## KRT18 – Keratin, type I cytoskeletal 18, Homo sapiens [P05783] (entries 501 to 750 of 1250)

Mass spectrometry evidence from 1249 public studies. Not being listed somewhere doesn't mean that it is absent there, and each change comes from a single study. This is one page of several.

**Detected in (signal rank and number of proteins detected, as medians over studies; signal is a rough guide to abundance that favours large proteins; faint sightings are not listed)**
BJ fibroblasts  no. 660 of 2500 (1 study)
bronchoalveolar lavage fluid  no. 570 of 1800 (3 studies, 250 to 1100)
buccal epithelial cells  no. 290 of 440 (1 study)
carotid atherosclerotic plaque  no. 760 of 3000 (2 studies, 480 to 1000)
iPSC-derived microglia  no. 770 of 3100 (3 studies, 410 to 2000)
mammary xenograft tumor (Homo sapiens with Mus musculus)  no. 1300 of 8100 (1 study)
HAP1 cells  no. 1200 of 7100 (7 studies, 840 to 4900)
SK-MEL-28 cells  no. 1500 of 11000 (1 study)
NALM-6 cells  no. 1300 of 8100 (1 study)
kidney endothelial cells  no. 1400 of 8500 (1 study)
melanoma  no. 1300 of 7300 (3 studies, 730 to 1800)
cortical organoids  no. 960 of 4100 (2 studies, 590 to 1300)
skin tumor  no. 1200 of 6500 (1 study)
HFF-1 cells (Homo sapiens with Monkeypox virus)  no. 850 of 3000 (1 study)
iPSC-derived skeletal muscle cells  no. 530 of 1200 (1 study)
urine  no. 740 of 2200 (5 studies, 320 to 1700)
AC16 cells  no. 1300 of 6500 (2 studies, 970 to 1500)
arterial media  no. 400 of 670 (1 study)
Kasumi-1 cells  no. 1100 of 4500 (1 study)
follicular fluid  no. 500 of 980 (1 study)
AC16 cells (Homo sapiens with Severe acute respiratory syndrome coronavirus 2)  no. 1100 of 4400 (1 study)
coronary artery  no. 490 of 880 (1 study)
H4 cells  no. 1200 of 5100 (1 study)
saliva  no. 540 of 1000 (1 study)
TIG-3 cells  no. 1400 of 6700 (1 study)
1321N1 cells  no. 1800 of 11000 (1 study)
sonicate fluid  no. 900 of 2700 (1 study)
HEK293T cells (Homo sapiens with Human immunodeficiency virus 1)  no. 480 of 800 (1 study)
KBM-7 cells  no. 1500 of 7500 (1 study)
gingiva  no. 660 of 1400 (1 study)
sperm  no. 1100 of 4000 (7 studies, 580 to 2300)
Burkitt lymphoma tumor  no. 1200 of 4900 (1 study)
RKO cells  no. 1200 of 4200 (3 studies, 320 to 2500)
articular chondrocytes  no. 1500 of 7200 (1 study)
iPSC-derived dopaminergic neurons  no. 1700 of 8800 (1 study)
colon submucosa/wall  no. 1000 of 3000 (1 study)
semen  no. 780 of 1800 (1 study)
seminal plasma  no. 510 of 780 (1 study)
OV81.2 cells  no. 1600 of 7200 (1 study)
bone marrow mesenchymal stromal cells  no. 1300 of 4800 (2 studies, 180 to 2400)
Flp-In 293 cells  no. 1600 of 7700 (1 study)
iPSC-derived midbrain dopaminergic neurons  no. 1600 of 6800 (2 studies, 360 to 2700)
Hs 578T cells  no. 1400 of 5800 (1 study)
adrenal gland  no. 1500 of 6300 (3 studies, 350 to 2000)
neural stem cells  no. 1800 of 8400 (2 studies, 200 to 3300)
WPMY-1 cells  no. 1100 of 3100 (1 study)
pancreatic stellate cells  no. 620 of 1000 (1 study)
myotubes  no. 1400 of 4800 (1 study)
DKFZ-BT66 cells  no. 1500 of 5700 (1 study)
right atrial appendage  no. 1200 of 3900 (1 study)
WI-38 cells  no. 990 of 2500 (1 study)
2-cell embryo  no. 1600 of 6100 (1 study)
olfactory neuroepithelial cells  no. 1100 of 2900 (1 study)
adipose-derived stem cells  no. 1200 of 3100 (1 study)
MRC-5 cells (Homo sapiens with Simian adenovirus Y25 with Severe acute respiratory syndrome coronavirus 2)  no. 1600 of 5900 (1 study)
induced neurons  no. 1900 of 7600 (3 studies, 220 to 2000)
glioma stem cells  no. 2000 of 8500 (2 studies, 1400 to 2600)
left atrial appendage  no. 1000 of 2200 (1 study)
dermal fibroblasts  no. 1700 of 5800 (4 studies, 230 to 2800)
fibroblasts  no. 1500 of 4600 (3 studies, 790 to 1700)
tear fluid  no. 1100 of 2400 (5 studies, 450 to 1700)
gastric tumor stroma  no. 900 of 1500 (1 study)
DKFZ-BT40 cells  no. 1700 of 5600 (1 study)
surgical drain fluid  no. 950 of 1700 (1 study)
stratum corneum  no. 1400 of 3500 (1 study)
HL-60 cells  no. 1400 of 3600 (2 studies, 1300 to 1500)
midbrain organoids  no. 1900 of 6300 (1 study)
MD55A3 cells  no. 2100 of 7700 (1 study)
gingival crevicular fluid (Homo sapiens with microbial community)  no. 1200 of 2500 (1 study)
neural stem cell spheroids  no. 1300 of 2600 (1 study)
gastric tumor tissue immune cells  no. 1000 of 1600 (1 study)
osteosarcoma cells  no. 2100 of 7100 (1 study)
SK-N-SH cells (Homo sapiens with Severe acute respiratory syndrome coronavirus 2)  no. 1700 of 4600 (1 study)
BT-549 cells  no. 1900 of 5400 (2 studies, 1600 to 2200)
pheochromocytoma cells  no. 1500 of 3600 (1 study)
MRC-5 cells  no. 2000 of 5900 (1 study)
fibroblasts (Homo sapiens with human cytomegalovirus)  no. 2100 of 6600 (1 study)
WM239A cells  no. 2200 of 7200 (1 study)
1BR3-hTERT cells  no. 2300 of 7400 (1 study)
germinal vesicle oocytes  no. 2100 of 6000 (1 study)
HEK293T cells  no. 2000 of 5700 (32 studies, middle half 700 to 3100)
tonsil  no. 1900 of 5000 (1 study)
melanoma tumor  no. 1400 of 2700 (1 study)
microglia  no. 2300 of 7200 (1 study)
tumor pericytes  no. 2100 of 5600 (1 study)
skin fibroblasts  no. 1900 of 4400 (5 studies, 87 to 3100)
BT40 cells  no. 2000 of 4600 (1 study)
lung microvascular endothelial cells  no. 2000 of 4600 (1 study)
anus  no. 1500 of 2600 (1 study)
telencephalic organoids  no. 2400 of 5900 (1 study)
organotypic epidermis  no. 2700 of 6700 (1 study)
SK-N-SH cells (Homo sapiens with West Nile virus)  no. 1900 of 3200 (1 study)
meibomian gland carcinoma cells  no. 2100 of 3800 (1 study)
SK-N-SH cells  no. 1900 of 3300 (1 study)
WM-266-4 cells  no. 1700 of 2500 (1 study)
right atrium  no. 2500 of 5200 (2 studies, 2200 to 2700)
left ventricle myocardium  no. 1800 of 2800 (1 study)
subcutaneous adipose tissue  no. 2200 of 3900 (2 studies, 1100 to 3300)
anterior lens capsule  no. 2600 of 5500 (1 study)
SK-N-SH cells (Homo sapiens with Japanese encephalitis virus)  no. 2000 of 3200 (1 study)
HMy2.C1R cells  no. 3100 of 7700 (1 study)
heart left ventricle  no. 2300 of 4000 (2 studies, 910 to 3600)
HEL cells  no. 2700 of 5500 (1 study)
interventricular septum  no. 2700 of 5400 (1 study)
glioblastoma cells  no. 3200 of 6700 (2 studies, 1300 to 5100)
femoral artery  no. 2400 of 3600 (1 study)
neutrophils  no. 2900 of 5000 (1 study)
K029A cells  no. 3400 of 6600 (1 study)
left atrium  no. 3200 of 5300 (1 study)
mobilized peripheral blood CD34+ cells  no. 4000 of 8300 (1 study)
U251 cells  no. 3500 of 5400 (1 study)
cultured adipocytes  no. 3700 of 6000 (1 study)
brain organoids (Homo sapiens with Oropouche virus)  no. 3600 of 5200 (1 study)
skin organoid epidermis  no. 4100 of 7100 (1 study)
myocardium  no. 3900 of 6000 (1 study)
peripheral blood mononuclear cells  no. 4400 of 6600 (1 study)
CD34+ hematopoietic stem/progenitor cells  no. 4600 of 7000 (1 study)
OPM-2 cells  no. 5100 of 8100 (1 study)
thoracic aorta  no. 4700 of 6800 (1 study)
LP-1 cells  no. 5200 of 8100 (1 study)
leukemic stem/progenitor cells  no. 5300 of 7800 (1 study)

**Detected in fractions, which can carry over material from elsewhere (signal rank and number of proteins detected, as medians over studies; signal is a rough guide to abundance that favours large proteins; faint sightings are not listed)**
HT-29 cells, culture medium  no. 1 of 2200 (1 study)
pancreatic cancer cell lines, nucleus  no. 2 of 2800 (1 study)
MCF7 cells, nucleus  no. 2 of 980 (1 study)
liver, low-speed pellet  no. 4 of 3600 (1 study)
MCF7 cells, cytosol  no. 2 of 810 (1 study)
PNT2 cells, membranes  no. 4 of 3000 (1 study)
liver, RIPA-insoluble fraction  no. 3 of 1600 (1 study)
NCI-H358 tumoroids, extracellular matrix extract  no. 4 of 2500 (1 study)
pancreatic cancer stem cells, culture medium  no. 3 of 1400 (1 study)
SK-BR-3 cells, membranes  no. 4 of 2500 (1 study)
A549 cells, early endosomes (Homo sapiens with Influenza A virus)  no. 8 of 7400 (1 study)
MCF7 cells, membrane and organelle fraction  no. 4 of 1800 (1 study)
16HBE14o- cells, microvesicles  no. 8 of 3800 (1 study)
NCI-H358 cells in decellularized lung scaffold, extracellular matrix extract (Homo sapiens with Rattus norvegicus)  no. 9 of 3000 (1 study)
MCF-7 cells, culture medium  no. 4 of 580 (1 study)
BEAS-2B cells, nucleus  no. 11 of 3600 (1 study)
A549 cells, late endosomes (Homo sapiens with Influenza A virus)  no. 18 of 7200 (1 study)
LoVo cells, culture medium  no. 10 of 2100 (1 study)
LoVo cells, extracellular vesicles  no. 10 of 2000 (1 study)
Huh7 cells, nucleus  no. 15 of 4200 (1 study)
HT-29 cells, extracellular vesicles  no. 12 of 2300 (1 study)
16HBE14o- cells, microvesicles (Homo sapiens with Mycobacteroides abscessus)  no. 17 of 4500 (1 study)
liver, mitochondria  no. 6 of 480 (1 study)
Caco-2 cells, membranes  no. 14 of 2600 (1 study)
COLO 205 cells, culture medium  no. 13 of 2200 (1 study)
HCT116 cells, nucleus  no. 17 of 3100 (4 studies, 4 to 47)
JEG-3 cells, extracellular vesicles  no. 13 of 1600 (1 study)
H1299 cells, nuclear inclusions  no. 19 of 3300 (1 study)
MDA-MB-231 cells, nucleus  no. 26 of 4600 (1 study)
pancreatic cancer cells, culture medium  no. 14 of 1300 (1 study)
JEG-3 cells, extracellular vesicles (Homo sapiens with Zika virus)  no. 16 of 1600 (1 study)
MIA PaCa-2 cells, membranes  no. 19 of 2300 (1 study)
Caco-2 cells, culture medium  no. 19 of 2100 (2 studies, 11 to 27)
HUVEC, extracellular matrix deposit  no. 20 of 1700 (1 study)
MCF-7 cells, extracellular vesicles  no. 22 of 2000 (4 studies, 3 to 200)
trophectoderm stem cells, nanovesicles  no. 24 of 2100 (1 study)
Huh7 cells, cytoplasm  no. 40 of 5700 (1 study)
bronchial epithelial cells, mucus  no. 34 of 4000 (1 study)
MIA PaCa-2 cells, soluble fraction  no. 27 of 2000 (1 study)
KM12L4a cells, culture medium  no. 32 of 2700 (1 study)
Huh7 cells, culture medium  no. 24 of 1400 (1 study)
COLO 205 cells, extracellular vesicles  no. 30 of 2100 (1 study)
keratinocytes, integrin adhesion complexes  no. 25 of 1500 (1 study)
DOK cells, migrasomes  no. 32 of 2300 (1 study)
U2OS cells, microtubule-enriched residue  no. 36 of 2800 (1 study)
T24 cells, extracellular matrix  no. 22 of 880 (1 study)
nasal epithelial cells, mucus  no. 49 of 4000 (1 study)
Caco-2 cells, extracellular vesicles  no. 32 of 1700 (1 study)
pancreatic cancer cell lines, culture medium  no. 44 of 2900 (2 studies, 39 to 50)
MDA-MB-231 cells, membranes  no. 55 of 4300 (1 study)
placenta, extracellular matrix  no. 31 of 1100 (1 study)
BxPC-3 cells, culture medium  no. 50 of 2600 (1 study)
HCT116 cells, extracellular vesicles  no. 44 of 1800 (1 study)
gastric mucus, mucus  no. 32 of 970 (1 study)
colorectal cancer cell lines, culture medium  no. 66 of 4100 (1 study)
HEK293F cells, nucleus  no. 76 of 5100 (1 study)
HCT116 cells, membranes  no. 60 of 3100 (2 studies, 32 to 87)
pancreatic cancer cell lines, cell surface  no. 66 of 3600 (1 study)
liver, RIPA-soluble fraction  no. 53 of 2200 (1 study)
HPDE6-C7 cells, cell-derived extracellular matrix  no. 27 of 570 (1 study)
coronary artery endothelial cells, nucleus  no. 40 of 1200 (1 study)
podocytes, integrin adhesion complexes  no. 21 of 320 (1 study)
16HBE14o- cells, extracellular vesicles  no. 35 of 830 (1 study)
trophectoderm stem cells, cell surface  no. 40 of 1000 (1 study)
BEAS-2B cells, cytoplasm  no. 79 of 3800 (1 study)
J82 cells, extracellular matrix  no. 28 of 430 (1 study)
U2OS cells, nucleus  no. 83 of 3100 (1 study)
MIA PaCa-2 cells, culture medium  no. 76 of 2500 (3 studies, 52 to 100)
LS1034 cells, culture medium  no. 110 of 5700 (1 study)
U-87 MG cells, extracellular vesicles  no. 22 of 210 (1 study)
brain microvascular endothelial cells, culture medium  no. 65 of 1700 (1 study)
iPSC-derived cardiac fibroblast matrix, decellularized extracellular matrix  no. 120 of 5700 (1 study)
AGS cells, extracellular vesicles (Homo sapiens with Helicobacter pylori)  no. 63 of 1600 (1 study)
LNCaP cells, extracellular vesicles  no. 100 of 3800 (1 study)
placenta, culture medium  no. 31 of 360 (1 study)
endometrial tumor, extracellular vesicles  no. 52 of 900 (1 study)
A549 cells, culture medium  no. 92 of 2900 (2 studies, 33 to 150)
HEK293 cells, chromatin  no. 120 of 4500 (1 study)
HUVEC, culture medium  no. 100 of 3100 (1 study)
RPE1 cells, chromatin  no. 120 of 4600 (1 study)
retinal pigment epithelium, mitochondria-enriched fraction  no. 120 of 4100 (1 study)
SUM159PT cells, lipid droplets  no. 47 of 620 (1 study)
AsPC-1 cells, culture medium  no. 71 of 1300 (1 study)
HCT116 cells, culture medium  no. 100 of 2400 (2 studies, 36 to 160)
PC-3 cells, membranes  no. 140 of 4600 (1 study)
AGS cells, extracellular vesicles  no. 79 of 1400 (1 study)
HCT116 cells, mitochondria  no. 93 of 1900 (2 studies, 73 to 110)
PC-3 cells, extracellular vesicles  no. 130 of 3600 (1 study)
kidney organoids, extracellular matrix  no. 130 of 3500 (1 study)
HEK293T cells, polyG inclusions  no. 50 of 520 (1 study)
HCT116 cells, cytoplasm  no. 120 of 3000 (2 studies, 20 to 230)
MDA-MB-231 cells, cytosol  no. 150 of 4200 (1 study)
hippocampus, RIPA buffer extract  no. 150 of 4200 (1 study)
U2OS cells, mitochondria-enriched membranes  no. 150 of 3900 (1 study)
middle frontal gyrus, membranes  no. 110 of 1700 (1 study)
K562 cells, NP-40-soluble fraction  no. 200 of 5400 (1 study)
PANC-1 cells, culture medium  no. 110 of 1600 (3 studies, 99 to 210)
SW480 cells, extracellular vesicles  no. 110 of 1600 (2 studies, 27 to 200)
Capan-2 cells, culture medium  no. 66 of 560 (1 study)
HNSCC cell lines, culture medium  no. 150 of 3000 (1 study)
SUIT-2 cells, culture medium  no. 120 of 1900 (1 study)
HEK293 cells, polysome fractions 11-20  no. 140 of 2300 (1 study)
U2OS cells, chromatin  no. 180 of 3600 (2 studies, 33 to 320)
cancer-associated fibroblasts, culture medium  no. 190 of 4100 (1 study)
kidney tubulointerstitium, extracellular matrix-enriched fraction  no. 120 of 1500 (1 study)
breast cancer cell lines, culture medium  no. 110 of 1500 (1 study)
NCCIT cells, membranes  no. 170 of 3400 (1 study)
PANC-1 cells, extracellular vesicles  no. 150 of 2500 (1 study)
1411H cells, culture medium  no. 95 of 990 (1 study)
SW480 cells, culture medium  no. 200 of 3700 (2 studies, 21 to 370)
HCC4006 cells, culture medium  no. 96 of 850 (1 study)
DiFi cells, extracellular nanoparticles  no. 130 of 1300 (1 study)
HBEC34-KT cells, culture medium  no. 250 of 5000 (1 study)
brain microvascular endothelial cells, extracellular vesicles (Homo sapiens with Escherichia coli)  no. 120 of 1200 (1 study)
ASC52telo cells, extracellular vesicles  no. 220 of 3700 (1 study)
IMR-90 cells, insoluble fraction  no. 310 of 7300 (1 study)
T-47D cells, extracellular vesicles  no. 95 of 690 (1 study)
HT-1197 cells, amyloid fraction  no. 140 of 1500 (1 study)
kidney organoids, cellular fraction  no. 240 of 4100 (1 study)
HCC4011 cells, culture medium  no. 110 of 850 (1 study)
breast, extracellular matrix  no. 85 of 540 (1 study)
MHCC97L cells, culture medium  no. 120 of 1100 (1 study)
UM-UC-3 cells, extracellular matrix  no. 97 of 650 (1 study)
MDA-MB-231 cells, extracellular vesicles  no. 170 of 2000 (3 studies, 160 to 580)
lung cancer cell lines, culture medium  no. 250 of 4100 (1 study)
MDA-MB-468 cells, culture medium  no. 190 of 2400 (1 study)
lung, soluble fraction  no. 190 of 2300 (1 study)
H2228 cells, culture medium  no. 150 of 1300 (1 study)
brain microvascular endothelial cells, extracellular vesicles  no. 160 of 1500 (1 study)